# MLLT11 (Protein AF1q) in Homo sapiens

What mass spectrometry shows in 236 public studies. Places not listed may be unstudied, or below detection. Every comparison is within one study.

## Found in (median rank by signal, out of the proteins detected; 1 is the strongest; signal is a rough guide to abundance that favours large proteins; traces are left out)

* A375R cells; #1200 of 5600 (1 study)
* IMR-32 cells; #1100 of 3200 (1 study)
* Flp-In 293 cells; #1800 of 7700 (1 study)
* A2780 cells; #1800 of 7300 (3 studies, 1200 to 3700)
* H1944 cells; #1100 of 2700 (1 study)
* MO3.13 cells; #1300 of 3100 (1 study)
* SK-N-BE(2) cells; #1700 of 5600 (1 study)
* IMR-90 cells; #2000 of 7500 (1 study)
* diffuse intrinsic pontine glioma cells; #1200 of 2600 (1 study)
* MAST109 cells; #2400 of 8700 (1 study)
* Jurkat cells; #1800 of 5000 (10 studies, middle half 1500 to 2800)
* MelJuSo cells; #2100 of 6700 (1 study)
* SK-N-BE(2) cells (Homo sapiens with Human alphaherpesvirus 3); #1900 of 5600 (1 study)
* cerebral organoids; #2200 of 7200 (2 studies, 1800 to 2600)
* SK-N-BE(2)-C cells; #1800 of 4700 (1 study)
* HEK293 Flp-In cells; #2400 of 8400 (1 study)
* SK-MEL-147 cells; #2500 of 8000 (1 study)
* pluripotent stem cell-derived neurons; #1800 of 4100 (1 study)
* T-ALL cells; #2500 of 7500 (1 study)
* Mast97 cells; #2700 of 8700 (1 study)
* HFFF-TERT fibroblasts (Homo sapiens with human cytomegalovirus); #2500 of 7300 (1 study)
* endothelial colony forming cells; #2600 of 8300 (1 study)
* iPSC-derived cardiomyocyte differentiation culture; #1900 of 4400 (1 study)
* HAP1 cells; #2500 of 7100 (7 studies, 1100 to 4400)
* MOLT-4 cells; #2100 of 5000 (1 study)
* H460 cells; #1700 of 3000 (1 study)
* U2OS cells; #2600 of 7000 (8 studies, middle half 2300 to 3800)
* embryonic stem cells; #2900 of 8100 (4 studies, 2300 to 5700)
* WM-266-4 cells; #1600 of 2500 (1 study)
* cortical neurons; #1500 of 2200 (1 study)
* iPSC-derived macrophages; #3100 of 9100 (1 study)
* QBI-293 cells; #2700 of 7000 (1 study)
* induced pluripotent stem cells; #2600 of 6200 (5 studies, 910 to 3500)
* sensorimotor cortex; #1800 of 3200 (1 study)
* iPSC-derived astrocytes (Homo sapiens with JC polyomavirus); #2800 of 7600 (1 study)
* HEK293T cells; #2700 of 6400 (13 studies, middle half 2100 to 3200)
* SU-DIPGXIII cells; #1700 of 2600 (1 study)
* H9 embryonic stem cells; #2300 of 4600 (1 study)
* SH-SY5Y cells; #3000 of 7500 (10 studies, middle half 2000 to 3700)
* coronary artery endothelial cells; #2400 of 4800 (2 studies, 1700 to 3100)
* umbilical vein endothelial cells; #2700 of 5900 (2 studies, 1800 to 3600)
* neural progenitor cells; #3000 of 7500 (2 studies, 2000 to 4000)
* middle temporal gyrus; #2000 of 3200 (1 study)
* TT cells; #3200 of 8100 (1 study)
* HEK293 cells; #3000 of 7100 (16 studies, middle half 2300 to 4400)
* SET-2 cells; #2800 of 5900 (1 study)
* HEL92.1.7 cells; #2800 of 5800 (1 study)
* medulloblastoma; #3100 of 7200 (1 study)
* A375 cells; #2900 of 6200 (7 studies, 870 to 5300)
* iPSC-derived neurons; #3100 of 6600 (3 studies, 1400 to 4100)
* NCI-H2030 cells; #3000 of 6500 (2 studies, 2600 to 3500)
* BE(2)-C cells; #2800 of 5400 (2 studies, 2100 to 3500)
* fibroblasts (Homo sapiens with human cytomegalovirus); #3100 of 6600 (1 study)
* PC-3 cells; #3700 of 9000 (1 study)
* iPSC-derived cardiomyocytes; #3100 of 6500 (3 studies, 1800 to 4100)
* SaOS-2 cells; #2900 of 5400 (2 studies, 1700 to 4000)
* hTERT RPE-1 cells; #3500 of 7800 (2 studies, 2600 to 4400)
* iPS cells; #2600 of 4300 (3 studies, 2200 to 3100)
* frontal cortex; #2300 of 3300 (1 study)
* MEG-01 cells; #3400 of 7400 (1 study)
* K562 cells; #3400 of 7000 (12 studies, middle half 2700 to 3900)
* A549-ACE2 cells (Homo sapiens with Severe acute respiratory syndrome coronavirus 2); #2800 of 4800 (1 study)
* lung endothelial cells; #3700 of 8500 (1 study)
* HEL cells; #3000 of 5500 (1 study)
* glioblastoma; #3300 of 6400 (3 studies, 1200 to 3800)
* A431 cells; #3800 of 7900 (1 study)
* A549-ACE2 cells (Homo sapiens with Severe acute respiratory syndrome-related coronavirus); #2900 of 4800 (1 study)
* cardiac organoids; #3500 of 6600 (1 study)
* NT2-D1 cells; #3000 of 4800 (1 study)
* kidney endothelial cells; #4000 of 8500 (1 study)
* H4 cells; #3100 of 5100 (1 study)
* brain endothelial cells; #4100 of 8500 (1 study)
* LPS141 cells; #4000 of 8200 (1 study)
* NALM-6 cells; #4000 of 8100 (1 study)
* EA.hy926 cells; #4000 of 7900 (2 studies, 3800 to 4100)
* COR-L24 cells; #4100 of 8500 (1 study)
* A549 cells (Homo sapiens with Influenza A virus); #3000 of 4600 (1 study)
* KCNR cells; #4200 of 8700 (1 study)
* cortical organoids; #3100 of 4800 (1 study)
* blood outgrowth endothelial cells; #4100 of 8300 (1 study)
* Ramos cells; #3700 of 6600 (1 study)
* aortic endothelial cells; #4200 of 8600 (1 study)
* cancer-associated fibroblasts; #3700 of 6400 (1 study)
* PANC-1 cells; #4100 of 7800 (3 studies, 2900 to 5400)
* A549 cells; #4200 of 7900 (7 studies, 1800 to 5600)
* HPNE cells; #3300 of 4900 (1 study)
* Huh7 cells; #4500 of 9000 (2 studies, 4000 to 4900)
* A673 cells; #3800 of 6300 (1 study)
* BLM cells; #4200 of 7700 (1 study)
* NCI-H1975 cells; #4300 of 7900 (1 study)
* HUVEC; #4600 of 8900 (2 studies, 4200 to 5000)
* iPSC-derived myoblasts; #3700 of 5700 (1 study)
* cardiac endothelial cells; #4600 of 8400 (1 study)
* Ewing sarcoma cells; #4400 of 7300 (1 study)
* MCF10A cells; #4800 of 8400 (2 studies, 3900 to 5600)
* mobilized peripheral blood CD34+ cells; #4800 of 8300 (1 study)
* NCI-H660 cells; #5100 of 9500 (1 study)
* cultured breast cell line; #4400 of 6900 (1 study)
* SKOV3-IP1 cells; #4200 of 6300 (1 study)
* liver endothelial cells; #4900 of 8400 (1 study)
* HT-1080 cells; #4900 of 8200 (3 studies, 2600 to 6100)
* mesenchymal stem cells; #4300 of 6300 (1 study)
* cholangiocytes; #4800 of 7500 (1 study)
* lymphoma cell lines; #5300 of 9100 (1 study)
* cancer cell lines; #4600 of 6600 (1 study)
* iPSC-derived cardiac cells; #4700 of 6800 (1 study)
* renal proximal tubular epithelial cells (Homo sapiens with BK polyomavirus); #5100 of 7500 (1 study)
* iPSC-derived dopaminergic neurons; #5600 of 8800 (1 study)
* HFFF-TERT fibroblasts (Homo sapiens with Human betaherpesvirus 5); #5300 of 7800 (1 study)
* iPSC-derived neural cells; #5500 of 8300 (1 study)
* renal proximal tubular epithelial cells; #5200 of 7500 (1 study)
* embryoid bodies; #6000 of 8900 (1 study)
* T-REx-293 cells; #6000 of 8900 (1 study)
* lentoid bodies; #6100 of 8700 (1 study)
* Merkel cell carcinoma xenograft tumor (Homo sapiens with Mus musculus); #6700 of 11000 (1 study)
* foreskin fibroblasts; #6100 of 8800 (1 study)

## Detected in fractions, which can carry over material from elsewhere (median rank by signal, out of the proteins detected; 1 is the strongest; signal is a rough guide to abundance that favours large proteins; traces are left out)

* iPSC-derived motor neurons, synaptosomes; #500 of 3300 (1 study)
* Huh7 cells, polysomes; #320 of 1100 (1 study)
* HEK293F cells, cytosol; #540 of 2900 (1 study)

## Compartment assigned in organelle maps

* mitochondrion (UniProt gives nucleus and cytoplasm); NCI-H1975 cells, NCI-H2009 cells, HEK293 cells
* mitochondrial membrane (UniProt gives nucleus and cytoplasm); U251 cells

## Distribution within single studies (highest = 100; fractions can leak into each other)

* bone cancer cell lines 100, haematopoietic and lymphoid cancer cell lines 50, autonomic ganglia cancer cell lines 35, central nervous system cancer cell lines 34, down to stomach cancer cell lines 2
* BT-549 cells 100, HCC1187 cells 41, HCC1937 cells 20, LCC2 cells 17, down to SK-BR-3 cells 13
* SUM149PT cells 100, MDA-MB-157 cells 79, HCC38 cells 72, T47D cells 64, down to HCC1419 cells 25
* MDA-MB-453 cells 100, BT-549 cells 39, HCC1937 cells 19, MDA-MB-231 cells 14, down to MDA-MB-468 cells 13
* SET-2 cells 100, HEL92.1.7 cells 97, NB4 cells 25, RS4;11 cells 24, down to KG-1a cells 10
* PF-382 cells 100, Jurkat cells 94, MOLT-14 cells 92, MOLT-4 cells 85, down to COG-LL-356h cells 19
* TT cells 100, COR-L24 cells 55, KYSE-270 cells 4, SU.86.86 cells 2
* Jurkat cells 100, SK-N-AS cells 55, HEK293T cells 36, CAL-33 cells 8
* SK-MEL-147 cells 100, NCI-H2030 cells 97, Jurkat cells 70, K562 cells 58, down to BLM cells 34

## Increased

* human FreeStyle 293-F (HEK293) suspension cells | AAV5 triple transfection (72 h) vs mock transfection | 2x (n=3)
* cytosolic fraction of human HEK293 cells | MG132 vs untreated, in wild type | 1.7x (n=3)
* human HEK293T cells | chronic heat stress 39 °C for 4 days vs 37 °C, Hsp90β knockout | 2.8x (n=3)
* human HEK293T cells | 0.2 mM CoCl2 (24 h) vs untreated | 1.6x (n=3)
* human HFF-1 foreskin fibroblasts | HCMV infection (48 h) vs mock, in wild-type cells | 3.1x (n=4)
* human HFF-1 foreskin fibroblasts | HCMV infection (48 h) vs mock, in ZAP knockout cells | 1.8x (n=4)
* human HFFF-TERT fibroblasts | MG132 (from 2 h after infection) vs no MG132, in vaccinia virus infection at 12 h | 1.6x (n=3)
* human HT-1080 fibrosarcoma cells | elesclomol with CuCl2 vs vehicle (DMSO) | 1.8x (n=3)
* human HT-1080 fibrosarcoma cells | RSL3 vs vehicle (DMSO) | 1.5x (n=3)
* proliferative early-passage human IMR90 lung fibroblasts | Inflachromene (5 days) vs untreated | 1.6x (n=3)
* proliferative early-passage human IMR90 lung fibroblasts | hydrogen peroxide (2 h, lysed 24 h later) vs untreated | 2.1x (n=3)
* day-12 induced neurons derived from human H9 embryonic stem cells | ATG12 knockout vs wild type | 1.8x (n=4)
* human iPSC-derived cells carrying doxycycline-inducible NGN2, cultured feeder-free | day 7 of neuronal induction vs undifferentiated iPSCs | 2.6x (n=3)
* human NGN3-inducible iPSC-derived neurons (NGN3m line) differentiated in culture | day 1 vs day 0 of doxycycline-induced NGN3 differentiation | 2.3x (n=3)
* human NGN3-inducible iPSC-derived neurons (NGN3m line) differentiated in culture | day 3 vs day 0 of doxycycline-induced NGN3 differentiation | 2.1x (n=3)
* human NGN3-inducible iPSC-derived neurons (NGN3m line) differentiated in culture | day 5 vs day 0 of doxycycline-induced NGN3 differentiation | 2x (n=3)
* human JMSU1 bladder cancer cells | erdafitinib-resistant vs parental | 1.7x (n=3)
* human LUHMES cells differentiated towards neurons in culture | day 15 of differentiation vs day 0, wild type | 3.2x (n=3)
* human MCF-7 breast cancer cells | FGF2 (24 h) vs control | quantified only in FGF2 24 h (n=3)
* human MCF7 breast cancer cells | long-term estrogen-deprived (LTED) vs parental, both serum-starved and unstimulated | 1.9x (n=3)
* human MCF7 breast cancer cells | long-term estrogen-deprived (LTED) cells in their own estrogen-free medium vs parental cells in normal medium | 1.6x (n=3)
* human MDA-MB-231 breast cancer cells | palbociclib (7 days) vs DMSO, in serum-containing medium | 1.3x (n=2)
* human PaTu-8988T pancreatic cancer cells | 500 nM brequinar (24 h) vs DMSO | 1.3x (n=3)
* human U2OS osteosarcoma cells | Nutlin-3a (24 h) vs DMSO, in RFX7 knock-out cells | 1.7x (n=10)
* human U-2 OS osteosarcoma cells | 32 °C vs 37 °C in non-silencing control cells | 1.9x (n=4)
* human U-2 OS osteosarcoma cells | 32 °C vs 37 °C in CPSF6 knockdown cells | 1.8x (n=4)
* human U2OS cells | EL133 vs DMSO | 2.1x (n=4)
* human U2OS cells | Bardoxolone vs DMSO | 1.6x (n=4)

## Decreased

* human A375 melanoma cells | riboflavin-deficient vs 1 µM riboflavin medium, 144 h | 2.4x (n=5)
* human A431 epidermoid carcinoma cells | gefitinib (48 h) vs untreated, both with control siRNA | 1.5x (n=3)
* human A549 lung epithelial cells carrying an ISG15-promoter Renilla reporter (AIR cells) | IFN-beta deltaS13 10x vs mock | 1.5x (n=3)
* primary human coronary artery endothelial cells cultured for 7 days | 1% O2 vs 20% O2 for 7 days | 1.7x (n=5)
* cultured human cells (FamC set) | Torin vs DMSO | 1.7x (n=4)
* embryoid bodies differentiated from human H9 embryonic stem cells vs human H9 embryonic stem cells | embryoid body differentiation vs undifferentiated stem cells | 1.6x (n=3)
* human HEK293 wild-type cells | hypoxia (1% O2, 1 week) vs normoxia (21% O2) | 5x (n=3)
* mitoplasts from human HEK293 cells | ATPAF1, ATPAF2 and FMC1 triple knockout vs wild type | 1.5x (n=2)
* human HEK293T cells | NDUFS2 knockout vs wild type | 1.7x (n=3)
* CD34-positive hematopoietic stem cells from mobilized peripheral blood of healthy donors, expanded in vitro | 14 days on 2D polystyrene vs day 0 | 1.9x (n=4)
* CD34-positive hematopoietic stem cells from mobilized peripheral blood of healthy donors, expanded in vitro | 14 days on 3D PDMS scaffolds vs day 0 | 2x (n=4)
* human HFFF-TERT fibroblasts | vaccinia virus 18 h vs 18 h mock | 1.8x (n=3)
* NP-40-soluble fraction of human IMR90 lung fibroblasts | replicative senescent vs proliferative, both ATP-supplemented | 1.6x (n=4)
* proliferative early-passage human IMR90 lung fibroblasts | serum starvation (0.01% FBS, 1 day) vs complete medium | 1.7x (n=3)
* human IMR90 lung fibroblasts | replicative senescence vs proliferative | 1.6x (n=4)
* H9 human embryonic stem cells differentiating into induced neurons by NGN2 induction | day 2 vs day 0 of neuronal differentiation | 1.5x (n=2)
* H9 human embryonic stem cells differentiating into induced neurons by NGN2 induction | day 4 vs day 0 of neuronal differentiation | 1.9x (n=2)
* human iPSC-derived cardiomyocytes | day 60 vs day 5 of maturation, cTnC D65A mutant | 3.2x (n=3)
* human KOLF2.1J iPSCs differentiated into neurons in culture | day 7 of neuronal differentiation vs undifferentiated iPSCs | 14x (n=5)
* human KOLF2.1J iPSCs differentiated into neurons in culture | day 21 of neuronal differentiation vs undifferentiated iPSCs | 5.9x (n=5)
* human iPSC-derived (KOLF2.1J) neurons differentiated for 21 days | HSV-1 (MOI 1, 5 days) vs mock infection | 6.8x (n=3)
* human Ff-I01 iPSCs differentiated into hepatocyte-like cells in 2D culture | day 11 of differentiation vs day 0 iPSCs | 2.7x (n=3)
* human Ff-I01 iPSCs differentiated into hepatocyte-like cells in 2D culture | day 13 of differentiation vs day 0 iPSCs | 4.3x (n=3)
* human Ff-I01 iPSCs differentiated into hepatocyte-like cells in 2D culture | day 21 of differentiation vs day 0 iPSCs | 3.4x (n=3)
* human K562 cells with SNORD98 gene inactivated | PMA vs untreated, in SNORD98-inactivated cells | 2.4x (n=4)
* iPSC-derived kidney organoids at day 20 of differentiation | hypoxia (1% O2, 48 h) vs normoxia at day 20 | 1.6x (n=4)
* immortalized human KM155C25 skeletal muscle satellite cells | differentiation day 1 (24 h) vs proliferating myoblasts (day -1) | 1.9x (n=3)
* human NCI-H1944 lung adenocarcinoma cells | IFN-γ (48 h) vs no IFN-γ, both with negative control siRNA | 1.4x (n=3)
* human NCI-H1944 lung adenocarcinoma cells | IFN-γ (24 h) vs no IFN-γ, both with PTP4A1 siRNA | 1.3x (n=3)
* human NCI-H1944 lung adenocarcinoma cells | IFN-γ (48 h) vs no IFN-γ, both with PTP4A1 siRNA | 1.6x (n=3)
* human NCI-H660 cells | compound T (48 h) vs DMSO | 3.7x (n=3)
* human OCI-Ly18 diffuse large B cell lymphoma cells | EZH2 inhibitor vs DMSO | 1.9x (n=4)
* human OCI-Ly18 diffuse large B cell lymphoma cells | DOT1L inhibitor plus EZH2 inhibitor vs DMSO | 1.7x (n=4)
* human PANC-1 pancreatic carcinoma cells | vvDD-IL2 vaccinia virus infection vs mock | 1.3x (n=4)
* human PANC-1 pancreatic cancer cells | PRLX-93936 (500 nM, 10 h) vs DMSO | 1.8x (n=3)
* human PC3 cells | compound T (48 h) vs DMSO | 3.8x (n=3)
* human ReNcell neural stem cells differentiated into neurons | day 3 vs day 0 of neuronal induction, 2D culture | 2.2x (n=2)
* human ReNcell neural stem cells differentiated into neurons | day 8 vs day 0 of neuronal induction, 2D culture | 2.2x (n=2)
* human ReNcell neural stem cells differentiated into neurons | day 18 vs day 0 of neuronal induction, 2D culture | 2.9x (n=2)
* human ReNcell neural stem cells differentiated into neurons | day 3 vs day 0 of neuronal induction, 3D culture | 1.9x (n=2); this study has 2 more such comparisons
* human SH-SY5Y neuroblastoma cells | heterozygous USP7 knockout vs wild type, differentiated | 1.8x (n=3)
* human SH-SY5Y neuroblastoma cells | differentiated vs undifferentiated, wild type | 1.5x (n=3)
* human SU-DHL-6 diffuse large B cell lymphoma cells | DOT1L inhibitor plus EZH2 inhibitor vs DMSO | 1.9x (n=4)

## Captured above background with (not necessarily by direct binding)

* BioID streptavidin pull-downs of BirA*-ARGLU1 from human Flp-In T-REx 293 cells vs streptavidin pull-downs of BirA* control from human Flp-In T-REx 293 cells | BirA*-ARGLU1 pull-down vs BirA* alone, both vehicle-treated | quantified only in ARGLU1 vehicle (n=2)
* streptavidin pull-downs of BioID-labelled proteins from human Flp-In T-REx 293 cells | RPAP3 BioID vs EGFP BioID, with FBS | quantified only in RPAP3 FBS (n=3)
* anti-HA immunoprecipitates from human HEK293 cells stably expressing GFP or HA-tagged mouse iRhom2 | wild-type iRhom2-3xHA pull-down vs GFP control | 2.8x (n=3)
* anti-FLAG pull-downs from human HEK293 cells stably expressing FLAG-HA-tagged proteins | KAT6A WH1 KQ-AA mutant pull-down vs GFP alone | quantified only in KAT6A WH1 mutant (n=3)
* anti-GFP pull-downs from human HEK293 cells | GFP-NRBP1 pull-down vs wild-type cells (no GFP), untreated | 2.6x (n=5, technical repeats)
* anti-GFP pull-downs from human HEK293 cells | GFP-NRBP1 pull-down vs wild-type cells (no GFP), both treated with 0.5 M sorbitol for 30 min | 2.1x (n=5, technical repeats)
* GFP-Trap pull-downs from human HEK293 cells overexpressing EGFP-tagged constructs | EGFP-MAST1 truncation mast27 pull-down vs EGFP alone | 8.4x (n=3)
* GFP-Trap pull-downs from human HEK293 cells overexpressing EGFP-tagged constructs | EGFP-MAST1 truncation mast168 pull-down vs EGFP alone | 13x (n=3)
* pull-downs from the cytoplasmic fraction of DSP-crosslinked human HEK293-F cells | anti-CCT3 IP vs mock IgG IP, cytoplasmic fraction | quantified only in cytoplasm CCT3 (n=4)
* Halo-tag affinity purifications from transiently transfected human 293T cells | Halo-SAP25 1-200 pull-down vs Halo alone | quantified only in SAP25 1-200 (n=2)
* Halo-tag affinity purifications from transiently transfected human 293T cells | Halo-SAP25 del110-119 pull-down vs Halo alone | quantified only in SAP25 del110-119 (n=3)
* Strep affinity pull-downs from human HEK293T cells | TwinStrep-AMPK alpha1 pull-down vs vector control pull-down | 5x (n=3)
* anti-GFP pull-downs from human HEK293T cells transiently expressing GFP-fusion proteins | GFP-TRIB3 pull-down vs GFP alone | 34x (n=3)
* anti-GFP pull-downs from human HEK293T cells transiently expressing GFP-fusion proteins | GFP-TRIB3 N-terminal deletion pull-down vs GFP alone | 54x (n=3)
* anti-GFP pull-downs from human HEK293T cells transiently expressing GFP-fusion proteins | GFP-TRIB3 C-terminal deletion pull-down vs GFP alone | 52x (n=3)
* anti-GFP pull-downs from human HEK293T cells transiently expressing GFP-fusion proteins | GFP-TRIB2 pull-down vs GFP alone | quantified only in TRIB2 (n=3)
* anti-Flag pull-downs from human HEK293T cells | Flag-p62 pull-down vs empty vector pull-down | quantified only in Flag-p62 (n=3)
* anti-ITM2B immunoprecipitates from post-mortem human retina | mouse anti-ITM2B pull-down vs mouse IgG control | 7.4x (n=3, technical repeats)
* anti-HA pull-downs from human SK-N-BE2 neuroblastoma cells expressing HA-tagged proteins | HA-NPHP4 wild-type pull-down vs HA-GFP alone | quantified only in NPHP4 WT (n=4)
* anti-FLAG pull-downs from human U2OS cells overexpressing N-terminally FLAG-tagged constructs | FLAG-MRG15 wild type pull-down vs empty vector, no UV | quantified only in WT no UV (n=2)

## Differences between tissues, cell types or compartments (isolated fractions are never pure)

* Homo sapiens HEK293F cells | nuclear fraction vs cytoplasmic fraction | quantified only in cytoplasm input (n=4)
* Homo sapiens | HepG2 cells vs PH5CH hepatocytes | quantified only in PH5CH (n=3)
* Homo sapiens | hiPS cells vs HEK293 cells, both carrying inducible KRAB-dCas9 | 5x higher (n=3)

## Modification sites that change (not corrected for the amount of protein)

* K47 acetylation (Q13015): human HAP1 cells | MS-275 (3 µM, 24 h) vs untreated | 1.7x lower (n=3)
* K47 acetylation (Q13015): human JJN3 multiple myeloma cells | KANSL2 knockout vs wild type | 1.9x lower (n=4)
* S84 phosphorylation (Q13015): human cardiac myocytes (HCM) in culture | 10% serum (10 min) vs untreated | 1.6x higher (n=4)